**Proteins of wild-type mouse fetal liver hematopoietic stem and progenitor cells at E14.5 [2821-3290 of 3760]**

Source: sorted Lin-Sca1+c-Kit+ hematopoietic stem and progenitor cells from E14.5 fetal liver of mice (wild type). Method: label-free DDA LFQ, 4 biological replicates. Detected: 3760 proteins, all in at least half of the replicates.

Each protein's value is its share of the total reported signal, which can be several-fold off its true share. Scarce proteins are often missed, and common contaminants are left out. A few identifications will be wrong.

gene,protein,share (ppm)
Tnik,Traf2 and NCK-interacting protein kinase,1.3
Oxsr1,Serine/threonine-protein kinase OSR1,1.3
Chek2,Serine/threonine-protein kinase Chk2,1.3
Gsto1,Glutathione S-transferase omega-1,1.3
Wipf1,WAS/WASL-interacting protein family member 1,1.3
Hemgn,Hemogen,1.3
Dis3,Exosome complex exonuclease RRP44,1.3
Itgb6,Integrin beta-6,1.3
Anapc7,Anaphase-promoting complex subunit 7,1.3
Sgpp1,Sphingosine-1-phosphate phosphatase 1,1.3
Noc2l,Nucleolar complex protein 2 homolog,1.2
Lpcat3,Lysophospholipid acyltransferase 5,1.2
Dnaaf2,Protein kintoun,1.2
Adgrl4,Adhesion G protein-coupled receptor L4,1.2
Rpp30,Ribonuclease P protein subunit p30,1.2
Ndufb11,"NADH dehydrogenase [ubiquinone] 1 beta subcomplex subunit 11, mitochondrial",1.2
Jarid2,Protein Jumonji,1.2
Cnot9,CCR4-NOT transcription complex subunit 9,1.2
Preb,Guanine nucleotide-exchange factor SEC12,1.2
Itih4,"Inter alpha-trypsin inhibitor, heavy chain 4",1.2
Cd93,Complement component C1q receptor,1.2
Lamp2,Lysosome-associated membrane glycoprotein 2,1.2
Eps15,Epidermal growth factor receptor substrate 15,1.2
Bet1,BET1 homolog,1.2
Col14a1,Collagen alpha-1(XIV) chain,1.2
Specc1,Cytospin-B,1.2
Rab5b,Ras-related protein Rab-5B,1.2
Ehmt2,Histone-lysine N-methyltransferase EHMT2,1.2
Micu1,"Calcium uptake protein 1, mitochondrial",1.2
Vps11,Vacuolar protein sorting-associated protein 11 homolog,1.2
Spag9,C-Jun-amino-terminal kinase-interacting protein 4,1.2
Tpm1,Tropomyosin alpha-1 chain,1.2
Endog,"Endonuclease G, mitochondrial",1.2
Polr1e,DNA-directed RNA polymerase I subunit RPA49,1.2
Rogdi,Protein rogdi homolog,1.2
Serpinb6,Serpin B6,1.2
Sik2,Serine/threonine-protein kinase SIK2,1.2
Map4,Microtubule-associated protein 4,1.2
Ago1,Protein argonaute-1,1.2
Med4,Mediator of RNA polymerase II transcription subunit 4,1.2
Prkacb,cAMP-dependent protein kinase catalytic subunit beta,1.2
Med25,Mediator of RNA polymerase II transcription subunit 25,1.2
Cog3,Conserved oligomeric Golgi complex subunit 3,1.2
Oplah,5-oxoprolinase,1.2
Btd,Biotinidase,1.2
Nosip,Nitric oxide synthase-interacting protein,1.2
Pwp2,Periodic tryptophan protein 2 homolog,1.2
Fahd1,"Oxaloacetate tautomerase FAHD1, mitochondrial",1.2
Plcg1,"1-phosphatidylinositol 4,5-bisphosphate phosphodiesterase gamma-1",1.2
Atp6ap1,V-type proton ATPase subunit S1,1.2
Utp18,U3 small nucleolar RNA-associated protein 18 homolog,1.2
Zc3h11a,Zinc finger CCCH domain-containing protein 11A,1.2
Cyth4,Cytohesin-4,1.2
Dnah12,Dynein axonemal heavy chain 12,1.2
Derl1,Derlin-1,1.2
Atg5,Autophagy protein 5,1.2
Scaf8,SR-related and CTD-associated factor 8,1.2
Bak1,Bcl-2 homologous antagonist/killer,1.2
Wdfy4,WD repeat- and FYVE domain-containing protein 4,1.2
Gyg1,Glycogenin-1,1.2
Ppih,Peptidyl-prolyl cis-trans isomerase H,1.2
Sdhaf2,"Succinate dehydrogenase assembly factor 2, mitochondrial",1.2
Glrx,Glutaredoxin-1,1.2
Pgm3,Phosphoacetylglucosamine mutase,1.2
Tnpo3,Transportin-3,1.2
Cc2d1b,Coiled-coil and C2 domain-containing protein 1B,1.2
Gtf3c5,General transcription factor 3C polypeptide 5,1.2
FAM120A,Constitutive coactivator of PPAR-gamma-like protein 1,1.2
Rcl1,RNA 3'-terminal phosphate cyclase-like protein,1.2
Itsn2,Intersectin-2,1.2
Oard1,ADP-ribose glycohydrolase OARD1,1.2
N4bp1,NEDD4-binding protein 1,1.2
Dcaf13,DDB1- and CUL4-associated factor 13,1.2
Lin7c,Protein lin-7 homolog C,1.2
Pnkp,Bifunctional polynucleotide phosphatase/kinase,1.2
Pih1d1,PIH1 domain-containing protein 1,1.2
Armc6,Armadillo repeat-containing protein 6,1.2
Leo1,RNA polymerase-associated protein LEO1,1.2
Dock11,Dedicator of cytokinesis protein 11,1.2
Rida,2-iminobutanoate/2-iminopropanoate deaminase,1.2
Mrpl37,Large ribosomal subunit protein mL37,1.2
Ctnnd1,Catenin delta-1,1.2
Qrich1,Transcriptional regulator QRICH1,1.2
IntS13,Integrator complex subunit 13,1.2
Dhx8,ATP-dependent RNA helicase DHX8,1.2
Arhgef6,Rho guanine nucleotide exchange factor 6,1.2
Bckdha,"2-oxoisovalerate dehydrogenase subunit alpha, mitochondrial",1.2
Dhx30,ATP-dependent RNA helicase DHX30,1.2
Mrpl43,Large ribosomal subunit protein mL43,1.2
Cd2bp2,CD2 antigen cytoplasmic tail-binding protein 2,1.2
Mvp,Major vault protein,1.2
Prkcd,Protein kinase C delta type,1.2
Diaph3,Protein diaphanous homolog 3,1.2
Coro2a,Coronin-2A,1.1
Cpped1,Serine/threonine-protein phosphatase CPPED1,1.1
Zranb2,Zinc finger Ran-binding domain-containing protein 2,1.1
Ap1g1,AP-1 complex subunit gamma-1,1.1
Hip1,Huntingtin-interacting protein 1,1.1
Cyp20a1,Cytochrome P450 20A1,1.1
Plxna1,Plexin-A1,1.1
Mospd3,Motile sperm domain-containing protein 3,1.1
Plrg1,Pleiotropic regulator 1,1.1
Smad4,Mothers against decapentaplegic homolog 4,1.1
Scfd2,Sec1 family domain-containing protein 2,1.1
Tmem43,Transmembrane protein 43,1.1
Hspa12a,Heat shock 70 kDa protein 12A,1.1
Thyn1,Thymocyte nuclear protein 1,1.1
Rreb1,Ras-responsive element-binding protein 1,1.1
Ptpre,Receptor-type tyrosine-protein phosphatase epsilon,1.1
Cryzl2,Quinone oxidoreductase-like protein 2,1.1
Baz1a,Bromodomain adjacent to zinc finger domain protein 1A,1.1
Trip12,E3 ubiquitin-protein ligase TRIP12,1.1
Kif11,Kinesin-like protein KIF11,1.1
Glt8d1,Glycosyltransferase 8 domain-containing protein 1,1.1
Gbp5,Guanylate-binding protein 5,1.1
Carm1,Histone-arginine methyltransferase CARM1,1.1
Rpl7l1,Large ribosomal subunit protein uL30-like 1,1.1
Plpp3,Phospholipid phosphatase 3,1.1
Hip1r,Huntingtin-interacting protein 1-related protein,1.1
Pus7,Pseudouridylate synthase 7 homolog,1.1
Adss1,Adenylosuccinate synthetase isozyme 1,1.1
Exog,"Nuclease EXOG, mitochondrial",1.1
Gnas,Guanine nucleotide-binding protein G(s) subunit alpha isoforms short,1.1
Cd5l,CD5 antigen-like,1.1
Apool,MICOS complex subunit Mic27,1.1
Igf2r,Cation-independent mannose-6-phosphate receptor,1.1
Ppp1r9b,Neurabin-2,1.1
Abhd12,Lysophosphatidylserine lipase ABHD12,1.1
Nras,GTPase NRas,1.1
Mocs2,Molybdopterin synthase sulfur carrier subunit,1.1
Pdk3,"[Pyruvate dehydrogenase (acetyl-transferring)] kinase isozyme 3, mitochondrial",1.1
Idi1,Isopentenyl-diphosphate Delta-isomerase 1,1.1
Cggbp1,CGG triplet repeat-binding protein 1,1.1
Wbp11,WW domain-binding protein 11,1.1
Dido1,Death-inducer obliterator 1,1.1
Vasn,Vasorin,1.1
Tbl1x,F-box-like/WD repeat-containing protein TBL1X,1.1
Rad50,DNA repair protein RAD50,1.1
Pten,"Phosphatidylinositol 3,4,5-trisphosphate 3-phosphatase and dual-specificity protein phosphatase PTEN",1.1
Rnaseh2c,Ribonuclease H2 subunit C,1.1
Tsg101,Tumor susceptibility gene 101 protein,1.1
Mrps18b,Small ribosomal subunit protein mS40,1.1
Gpx4,Phospholipid hydroperoxide glutathione peroxidase GPX4,1.1
Dhodh,"Dihydroorotate dehydrogenase (quinone), mitochondrial",1.1
Ccdc47,PAT complex subunit CCDC47,1.1
Ap2s1,AP-2 complex subunit sigma,1.1
Rpia,Ribose-5-phosphate isomerase,1.1
Trim25,E3 ubiquitin/ISG15 ligase TRIM25,1.1
Snx4,Sorting nexin-4,1.1
Qdpr,Dihydropteridine reductase,1.1
Gnl1,Guanine nucleotide-binding protein-like 1,1.1
Mrps22,Small ribosomal subunit protein mS22,1.1
Dnmbp,Dynamin-binding protein,1.1
Cpsf7,Cleavage and polyadenylation specificity factor subunit 7,1.1
Map7d1,MAP7 domain-containing protein 1,1.1
Rrp8,Ribosomal RNA-processing protein 8,1.1
Atg7,Ubiquitin-like modifier-activating enzyme ATG7,1.1
Helz2,3'-5' exoribonuclease HELZ2,1.1
Lactb,"Serine beta-lactamase-like protein LACTB, mitochondrial",1.1
Atp6v1d,V-type proton ATPase subunit D,1.1
Cand2,Cullin-associated NEDD8-dissociated protein 2,1.1
Apip,Methylthioribulose-1-phosphate dehydratase,1.1
Wasf2,Actin-binding protein WASF2,1.1
Dbr1,Lariat debranching enzyme,1.1
Smu1,WD40 repeat-containing protein SMU1,1
Fah,Fumarylacetoacetase,1
Cul4b,Cullin-4B,1
Wdr33,pre-mRNA 3' end processing protein WDR33,1
Parn,Poly(A)-specific ribonuclease PARN,1
Ankrd13a,Ankyrin repeat domain-containing protein 13A,1
Smg6,Telomerase-binding protein EST1A,1
Acp6,Lysophosphatidic acid phosphatase type 6,1
Mccc1,"Methylcrotonoyl-CoA carboxylase subunit alpha, mitochondrial",1
Gimap4,GTPase IMAP family member 4,1
Fads1,Acyl-CoA (8-3)-desaturase,1
Paip1,Polyadenylate-binding protein-interacting protein 1,1
Czib,CXXC motif containing zinc binding protein,1
Aars2,"Alanine--tRNA ligase, mitochondrial",1
Agfg1,Arf-GAP domain and FG repeat-containing protein 1,1
Eml2,Echinoderm microtubule-associated protein-like 2,1
Diaph1,Protein diaphanous homolog 1,1
Ikbkb,Inhibitor of nuclear factor kappa-B kinase subunit beta,1
Acap2,"Arf-GAP with coiled-coil, ANK repeat and PH domain-containing protein 2",1
Yif1b,Protein YIF1B,1
Usp48,Ubiquitin carboxyl-terminal hydrolase 48,1
Oxa1l,Mitochondrial inner membrane protein OXA1L,1
Ftsj3,pre-rRNA 2'-O-ribose RNA methyltransferase FTSJ3,1
Amdhd1,Probable imidazolonepropionase,1
Taf10,Transcription initiation factor TFIID subunit 10,1
Fam50a,Protein FAM50A,1
Cul5,Cullin-5,1
Trim34a,E3 ubiquitin-protein ligase TRIM34A,1
Hdlbp,Vigilin,1
Mrps26,Small ribosomal subunit protein mS26,1
Aspm,Abnormal spindle-like microcephaly-associated protein homolog,1
Galns,N-acetylgalactosamine-6-sulfatase,1
Ogfr,Opioid growth factor receptor,1
Lamp1,Lysosome-associated membrane glycoprotein 1,1
Nol10,Nucleolar protein 10,1
Mndal,Myeloid cell nuclear differentiation antigen-like protein,1
Lypla1,Acyl-protein thioesterase 1,1
Ppp4c,Serine/threonine-protein phosphatase 4 catalytic subunit,1
Pbdc1,Protein PBDC1,1
Hira,Protein HIRA,1
Pin1,Peptidyl-prolyl cis-trans isomerase NIMA-interacting 1,1
Pcnp,PEST proteolytic signal-containing nuclear protein,1
Mrpl38,Large ribosomal subunit protein mL38,1
Rad51,DNA repair protein RAD51 homolog 1,1
Gnl3l,Guanine nucleotide-binding protein-like 3-like protein,1
Acox3,Peroxisomal acyl-coenzyme A oxidase 3,1
Ilvbl,2-hydroxyacyl-CoA lyase 2,1
Icam1,Intercellular adhesion molecule 1,1
Tusc3,Dolichyl-diphosphooligosaccharide--protein glycosyltransferase subunit TUSC3,1
Akap10,"A-kinase anchor protein 10, mitochondrial",1
Wdr19,WD repeat-containing protein 19,1
Med18,Mediator of RNA polymerase II transcription subunit 18,1
Eif4a2,Eukaryotic initiation factor 4A-II,1
Meaf6,Chromatin modification-related protein MEAF6,1
Arsb,Arylsulfatase B,1
Vwf,von Willebrand factor,1
Pfkm,"ATP-dependent 6-phosphofructokinase, muscle type",0.99
Tmem33,Transmembrane protein 33,0.99
Arid2,AT-rich interactive domain-containing protein 2,0.99
Cdc34,Ubiquitin-conjugating enzyme E2 R1,0.99
Washc4,WASH complex subunit 4,0.99
Lims1,LIM and senescent cell antigen-like-containing domain protein 1,0.99
Pisd,"Phosphatidylserine decarboxylase proenzyme, mitochondrial",0.99
Dipk2a,Divergent protein kinase domain 2A,0.99
Pdxdc1,Pyridoxal-dependent decarboxylase domain-containing protein 1,0.99
Rbm19,Probable RNA-binding protein 19,0.99
Cdk17,Cyclin-dependent kinase 17,0.99
Tmx3,Protein disulfide-isomerase TMX3,0.98
Espn,Espin,0.98
Sdf2l1,Stromal cell-derived factor 2-like protein 1,0.98
Apobr,Apolipoprotein B receptor,0.98
Gsk3b,Glycogen synthase kinase-3 beta,0.98
Eps15l1,Epidermal growth factor receptor substrate 15-like 1,0.98
Mcmbp,Mini-chromosome maintenance complex-binding protein,0.98
Rrp12,RRP12-like protein,0.98
Strip1,Striatin-interacting protein 1,0.97
Rhpn2,Rhophilin-2,0.97
Map3k4,Mitogen-activated protein kinase kinase kinase 4,0.97
Abraxas2,BRISC complex subunit Abraxas 2,0.97
Map4k3,Mitogen-activated protein kinase kinase kinase kinase 3,0.97
Sfr1,Swi5-dependent recombination DNA repair protein 1 homolog,0.97
Rbm15,RNA-binding protein 15,0.97
Tbce,Tubulin-specific chaperone E,0.97
Arhgap25,Rho GTPase-activating protein 25,0.97
Stk11,Serine/threonine-protein kinase STK11,0.96
Ncaph,Condensin complex subunit 2,0.96
Tomm6,Mitochondrial import receptor subunit TOM6 homolog,0.96
Rabl3,Rab-like protein 3,0.96
Mob4,MOB-like protein phocein,0.96
Tmod1,Tropomodulin-1,0.96
Hpf1,Histone PARylation factor 1,0.96
Mdp1,Magnesium-dependent phosphatase 1,0.96
Oit3,Oncoprotein-induced transcript 3 protein,0.96
Fech,"Ferrochelatase, mitochondrial",0.96
Timm9,Mitochondrial import inner membrane translocase subunit Tim9,0.96
Bin1,Myc box-dependent-interacting protein 1,0.96
Sec63,Translocation protein SEC63 homolog,0.96
Dnajc11,DnaJ homolog subfamily C member 11,0.96
Mrpl13,Large ribosomal subunit protein uL13m,0.95
Fpgs,"Folylpolyglutamate synthase, mitochondrial",0.95
Gns,N-acetylglucosamine-6-sulfatase,0.95
Pbrm1,Protein polybromo-1,0.95
Ccdc85c,Coiled-coil domain-containing protein 85C,0.95
Kif15,Kinesin-like protein KIF15,0.95
Glg1,Golgi apparatus protein 1,0.94
Mrps17,Small ribosomal subunit protein uS17m,0.94
Srp9,Signal recognition particle 9 kDa protein,0.94
Acad11,Acyl-CoA dehydrogenase family member 11,0.94
Cd2ap,CD2-associated protein,0.94
Rprd2,Regulation of nuclear pre-mRNA domain-containing protein 2,0.94
Tal1,T-cell acute lymphocytic leukemia protein 1 homolog,0.94
Arhgap45,Rho GTPase-activating protein 45,0.93
Creb1,Cyclic AMP-responsive element-binding protein 1,0.93
Nip7,60S ribosome subunit biogenesis protein NIP7 homolog,0.93
Seh1l,Nucleoporin SEH1,0.93
Nop16,Nucleolar protein 16,0.93
Atp6v0d1,V-type proton ATPase subunit d 1,0.93
Nceh1,Neutral cholesterol ester hydrolase 1,0.93
Hmmr,Hyaluronan mediated motility receptor,0.93
Ankfy1,Rabankyrin-5,0.92
Lipa,Lysosomal acid lipase/cholesteryl ester hydrolase,0.92
Poldip2,Polymerase delta-interacting protein 2,0.92
Coq5,"2-methoxy-6-polyprenyl-1,4-benzoquinol methylase, mitochondrial",0.92
Hgsnat,Heparan-alpha-glucosaminide N-acetyltransferase,0.92
Htatsf1,17S U2 SnRNP complex component HTATSF1,0.92
Mccc2,"Methylcrotonoyl-CoA carboxylase beta chain, mitochondrial",0.92
Ccdc22,Coiled-coil domain-containing protein 22,0.92
Las1l,Ribosomal biogenesis protein LAS1L,0.92
Mrpl9,Large ribosomal subunit protein bL9m,0.92
Ube2e2/Ube2e3,Ubiquitin-conjugating enzyme E2 E2,0.92
Rbpj,Recombining binding protein suppressor of hairless,0.91
Atf7ip,Activating transcription factor 7-interacting protein 1,0.91
Gpt2,Alanine aminotransferase 2,0.91
Fdxr,"NADPH:adrenodoxin oxidoreductase, mitochondrial",0.91
Bcr,Breakpoint cluster region protein,0.91
Ankle2,Ankyrin repeat and LEM domain-containing protein 2,0.9
Mrps6,Small ribosomal subunit protein bS6m,0.9
Atxn10,Ataxin-10,0.9
Strn4,Striatin-4,0.9
Agk,"Acylglycerol kinase, mitochondrial",0.9
Rab3gap1,Rab3 GTPase-activating protein catalytic subunit,0.9
Sdcbp,Syntenin-1,0.9
Ppp1r21,Protein phosphatase 1 regulatory subunit 21,0.89
Nop9,Nucleolar protein 9,0.89
Txndc17,Thioredoxin domain-containing protein 17,0.89
Hexim1,Protein HEXIM1,0.89
Strbp,Spermatid perinuclear RNA-binding protein,0.89
Aarsd1,Alanyl-tRNA editing protein Aarsd1,0.88
Impa2,Inositol monophosphatase 2,0.88
Map4k1,Mitogen-activated protein kinase kinase kinase kinase 1,0.88
Ilkap,Integrin-linked kinase-associated serine/threonine phosphatase 2C,0.88
Fcer1g,High affinity immunoglobulin epsilon receptor subunit gamma,0.88
Usp8,Ubiquitin carboxyl-terminal hydrolase 8,0.88
Ckmt2/Ckmt1,"Creatine kinase S-type, mitochondrial",0.88
Bckdk,Branched-chain alpha-ketoacid dehydrogenase kinase,0.88
Cdc27,Cell division cycle protein 27 homolog,0.87
Arpc1a,Actin-related protein 2/3 complex subunit 1A,0.87
Mrpl20,Large ribosomal subunit protein bL20m,0.87
Smim12,Small integral membrane protein 12,0.87
Use1,Vesicle transport protein USE1,0.87
Mdc1,Mediator of DNA damage checkpoint protein 1,0.87
Ftcd,Formimidoyltransferase-cyclodeaminase,0.87
Mpdu1,Mannose-P-dolichol utilization defect 1 protein,0.87
Col1a1,Collagen alpha-1(I) chain,0.86
Gins3,DNA replication complex GINS protein PSF3,0.86
Pklr,Pyruvate kinase PKLR,0.86
Brox,BRO1 domain-containing protein BROX,0.86
Emc3,ER membrane protein complex subunit 3,0.86
Ccnl2,Cyclin-L2,0.86
Ptpn11,Tyrosine-protein phosphatase non-receptor type 11,0.86
Actr10,Actin-related protein 10,0.86
Galnt7,N-acetylgalactosaminyltransferase 7,0.86
Kti12,Protein KTI12 homolog,0.86
Esam,Endothelial cell-selective adhesion molecule,0.86
Shoc2,Leucine-rich repeat protein SHOC-2,0.85
Gmeb2,Glucocorticoid modulatory element-binding protein 2,0.85
Nelfe,Negative elongation factor E,0.85
Timeless,Protein timeless homolog,0.85
Jmjd6,Bifunctional arginine demethylase and lysyl-hydroxylase JMJD6,0.85
Stn1,CST complex subunit STN1,0.85
Hsdl1,Inactive hydroxysteroid dehydrogenase-like protein 1,0.85
Ptpn23,Tyrosine-protein phosphatase non-receptor type 23,0.85
Cmss1,Protein CMSS1,0.85
Wars2,"Tryptophan--tRNA ligase, mitochondrial",0.85
Ap3m1,AP-3 complex subunit mu-1,0.85
Dad1,Dolichyl-diphosphooligosaccharide--protein glycosyltransferase subunit DAD1,0.84
Rdh11,Retinol dehydrogenase 11,0.84
Osbp,Oxysterol-binding protein 1,0.84
Rock1,Rho-associated protein kinase 1,0.84
Gabpa,GA-binding protein alpha chain,0.84
Supv3l1,"ATP-dependent RNA helicase SUPV3L1, mitochondrial",0.84
Steep1,STING ER exit protein,0.84
Aurkb,Aurora kinase B,0.84
Ctu2,Cytoplasmic tRNA 2-thiolation protein 2,0.83
Atp2b1,Plasma membrane calcium-transporting ATPase 1,0.83
Stfa1,Stefin-1,0.83
Ddx3y,ATP-dependent RNA helicase DDX3Y,0.83
Rela,Transcription factor p65,0.83
Cgas,Cyclic GMP-AMP synthase,0.83
Coasy,Bifunctional coenzyme A synthase,0.83
Myom3,Myomesin-3,0.83
Bud23,18S rRNA (guanine-N(7))-methyltransferase,0.83
Ints1,Integrator complex subunit 1,0.82
Gtf2f2,General transcription factor IIF subunit 2,0.82
Ndufb6,NADH dehydrogenase [ubiquinone] 1 beta subcomplex subunit 6,0.82
Mrpl3,Large ribosomal subunit protein uL3m,0.82
Phf6,PHD finger protein 6,0.82
Borcs7,BLOC-1-related complex subunit 7,0.82
Lztfl1,Leucine zipper transcription factor-like protein 1,0.82
Sac3d1,SAC3 domain-containing protein 1,0.82
Rhob,Rho-related GTP-binding protein RhoB,0.81
Sgpl1,Sphingosine-1-phosphate lyase 1,0.81
Mutyh,Adenine DNA glycosylase,0.81
Lss,Lanosterol synthase,0.81
Hsd17b2,Estradiol 17-beta-dehydrogenase 2,0.81
Cdk11b,Cyclin-dependent kinase 11B,0.81
Acsl5,Long-chain-fatty-acid--CoA ligase 5,0.81
Mcrs1,Microspherule protein 1,0.81
Swi5,DNA repair protein SWI5 homolog,0.81
Bles03,UPF0696 protein C11orf68 homolog,0.81
Med20,Mediator of RNA polymerase II transcription subunit 20,0.8
Pdxk,Pyridoxal kinase,0.8
Usp15,Ubiquitin carboxyl-terminal hydrolase 15,0.8
Cops6,COP9 signalosome complex subunit 6,0.8
Nop14,Nucleolar protein 14,0.8
Znf622,Cytoplasmic 60S subunit biogenesis factor ZNF622,0.8
Ubl7,Ubiquitin-like protein 7,0.8
Morc3,MORC family CW-type zinc finger protein 3,0.8
Hars2,"Histidine--tRNA ligase, mitochondrial",0.8
Slc25a20,Mitochondrial carnitine/acylcarnitine carrier protein,0.8
Ube2c,Ubiquitin-conjugating enzyme E2 C,0.8
Nudt16l1,Tudor-interacting repair regulator protein,0.8
Polr1a,DNA-directed RNA polymerase I subunit RPA1,0.8
Wdr48,WD repeat-containing protein 48,0.8
Acot8,Acyl-coenzyme A thioesterase 8,0.79
Cpsf4,Cleavage and polyadenylation specificity factor subunit 4,0.79
Slc29a1,Equilibrative nucleoside transporter 1,0.79
Mcrip1,Mapk-regulated corepressor-interacting protein 1,0.79
Ddx50,ATP-dependent RNA helicase DDX50,0.79
Des,Desmin,0.79
Ube2m,NEDD8-conjugating enzyme Ubc12,0.79
Pdrg1,p53 and DNA damage-regulated protein 1,0.79
Nsdhl,"Sterol-4-alpha-carboxylate 3-dehydrogenase, decarboxylating",0.78
Cul7,Cullin-7,0.78
Nomo1,BOS complex subunit NOMO1,0.78
Mrpl57,Large ribosomal subunit protein mL63,0.78
Oscp1,Protein OSCP1,0.78
Aldh1a1,Aldehyde dehydrogenase 1A1,0.78
Mapkapk3,MAP kinase-activated protein kinase 3,0.78
Wdr74,WD repeat-containing protein 74,0.78
Copg2,Coatomer subunit gamma-2,0.78
Mrps10,Small ribosomal subunit protein uS10m,0.78
Mrpl4,Large ribosomal subunit protein uL4m,0.78
Pdlim1,PDZ and LIM domain protein 1,0.77
Ranbp3,Ran-binding protein 3,0.77
Upf2,Regulator of nonsense transcripts 2,0.77
Iap,IgE-binding protein,0.77
B4galnt1,"Beta-1,4 N-acetylgalactosaminyltransferase 1",0.77
Ascc2,Activating signal cointegrator 1 complex subunit 2,0.76
Capn1,Calpain-1 catalytic subunit,0.76
Smad2,Mothers against decapentaplegic homolog 2,0.76
Hebp1,Heme-binding protein 1,0.76
Slc44a2,Choline transporter-like protein 2,0.76
Riok1,Serine/threonine-protein kinase RIO1,0.76
Thsd4,Thrombospondin type-1 domain-containing protein 4,0.76
Vps13b,Intermembrane lipid transfer protein VPS13B,0.76
Ncaph2,Condensin-2 complex subunit H2,0.76
Lsm3,U6 snRNA-associated Sm-like protein LSm3,0.75
Larp4b,La-related protein 4B,0.75
Paxbp1,PAX3- and PAX7-binding protein 1,0.75
Spen,Msx2-interacting protein,0.75
Lsm14b,Protein LSM14 homolog B,0.75
Hmbox1,Homeobox-containing protein 1,0.75
Rnmt,mRNA cap guanine-N(7) methyltransferase,0.75
Ppp4r2,Serine/threonine-protein phosphatase 4 regulatory subunit 2,0.75
Cnrip1,CB1 cannabinoid receptor-interacting protein 1,0.75
Pon2,Serum paraoxonase/arylesterase 2,0.75
Adam10,Disintegrin and metalloproteinase domain-containing protein 10,0.74
Otc,"Ornithine transcarbamylase, mitochondrial",0.74
Mapk3,Mitogen-activated protein kinase 3,0.74
Ipo4,Importin-4,0.74
Esyt2,Extended synaptotagmin-2,0.74
Ttr,Transthyretin,0.74
Mrpl41,Large ribosomal subunit protein mL41,0.74
Gpam,"Glycerol-3-phosphate acyltransferase 1, mitochondrial",0.74
Ankrd17,Ankyrin repeat domain-containing protein 17,0.74
Pik3r1,Phosphatidylinositol 3-kinase regulatory subunit alpha,0.74
Pask,PAS domain-containing serine/threonine-protein kinase,0.74
Skic8,Superkiller complex protein 8,0.74
Tfam,"Transcription factor A, mitochondrial",0.74
Hspg2,Basement membrane-specific heparan sulfate proteoglycan core protein,0.73
Rpp38,Ribonuclease P protein subunit p38,0.73
Pts,6-pyruvoyl tetrahydrobiopterin synthase,0.73
Lsm12,Protein LSM12,0.73
Apoe,Apolipoprotein E,0.73
Rbm27,RNA-binding protein 27,0.73
Ptk7,Inactive tyrosine-protein kinase 7,0.72
Nt5dc1,5'-nucleotidase domain-containing protein 1,0.72
Pou2f1/Pou2f3/Pou2f2,"POU domain, class 2, transcription factor 1",0.72
Hgs,Hepatocyte growth factor-regulated tyrosine kinase substrate,0.72
Lypla2,Acyl-protein thioesterase 2,0.72
Git1,ARF GTPase-activating protein GIT1,0.72
Clint1,Clathrin interactor 1,0.72
Apbb1ip,Amyloid beta A4 precursor protein-binding family B member 1-interacting protein,0.72
Gnaq,Guanine nucleotide-binding protein G(q) subunit alpha,0.72
Rasgrp2,RAS guanyl-releasing protein 2,0.71